== recR, Recombination protein RecR in Proteus mirabilis ==

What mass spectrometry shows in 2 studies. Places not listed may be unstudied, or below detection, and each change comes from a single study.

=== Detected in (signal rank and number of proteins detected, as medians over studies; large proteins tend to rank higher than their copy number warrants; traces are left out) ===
- biofilm (Proteus mirabilis with Escherichia coli with Enterococcus faecalis) | rank 1700 of 5700 (1 study)
- biofilm (Proteus mirabilis with Enterococcus faecalis) | rank 1700 of 5000 (1 study)
- biofilm (Proteus mirabilis with Escherichia coli) | rank 1800 of 5300 (1 study)
- cultured cells | rank 1100 of 1700 (1 study)